**Crystallin zeta like 1 (Cryzl1), Rattus norvegicus**

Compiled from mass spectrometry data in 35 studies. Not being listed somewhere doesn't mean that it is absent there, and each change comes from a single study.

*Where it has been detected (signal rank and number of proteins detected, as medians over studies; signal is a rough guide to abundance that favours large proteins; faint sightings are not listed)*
- INS-1E cells: no. 1800 of 10000 (1 study)
- visual cortex: no. 940 of 1900 (1 study)
- cultured neuronal cells: no. 1900 of 6300 (1 study)
- neurointermediate lobe of pituitary: no. 2200 of 7400 (2 studies, 1200 to 3300)
- RCS cells: no. 1600 of 3400 (1 study)
- frontal cortex: no. 2100 of 5800 (2 studies, 1200 to 2900)
- brain: no. 2300 of 6100 (2 studies, 1900 to 2700)
- kidney: no. 2700 of 7600 (2 studies, 2300 to 3000)
- hippocampus: no. 2400 of 5200 (6 studies, 2000 to 3300)
- cortical neurons: no. 2000 of 3300 (2 studies, 1300 to 2600)
- INS-1 cells: no. 2500 of 5000 (1 study)
- spinal cord: no. 3100 of 6700 (2 studies, 2200 to 3900)
- medial prefrontal cortex: no. 2500 of 4500 (1 study)
- thymus: no. 2400 of 3800 (1 study)
- glomerulus: no. 3100 of 6200 (1 study)
- PC12 cells: no. 2500 of 3900 (1 study)
- heart primordium: no. 3400 of 7200 (1 study)
- cerebellum molecular layer: no. 3000 of 5100 (1 study)
- primitive heart tube: no. 3600 of 7100 (1 study)
- cardiomyocytes: no. 3200 of 5500 (1 study)
- kidney tubules: no. 3400 of 5900 (1 study)
- medial amygdala: no. 3100 of 4500 (1 study)
- trigeminal ganglion: no. 3300 of 4800 (1 study)
- NR8383 cells: no. 3700 of 6000 (1 study)
- bone marrow mesenchymal stromal cells: no. 4100 of 7300 (1 study)
- heart: no. 4600 of 6700 (1 study)

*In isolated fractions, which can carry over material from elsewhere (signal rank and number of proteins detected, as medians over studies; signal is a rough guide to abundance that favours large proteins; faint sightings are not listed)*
- INS-1E cells, cytoplasm: no. 930 of 6800 (1 study)
- frontal cortex, synaptosomes: no. 1300 of 6700 (1 study)

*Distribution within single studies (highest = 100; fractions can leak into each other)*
- fractions of INS-1E cells: cytoplasm 100, whole 33, membranes 2, nucleus 2

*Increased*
- 7-day myotubes vs undifferentiated myoblasts, in membrane-enriched fraction of rat L6 myoblast cell line differentiated into myotubes: 1.3× (n=3)

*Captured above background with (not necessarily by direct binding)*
- AKAP2 immunoprecipitation vs control IgG, in anti-AKAP2 immunoprecipitations from primary rat cardiac fibroblasts: quantified only in AKAP2 IP (n=3)

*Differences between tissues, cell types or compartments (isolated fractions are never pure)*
- cytoplasm vs total lysate, in Rattus norvegicus INS-1E cells: 2× higher (n=3)
- membrane fraction vs total lysate, in Rattus norvegicus INS-1E cells: 18× lower (n=3)
- nucleus vs total lysate, in Rattus norvegicus INS-1E cells: 17× lower (n=3)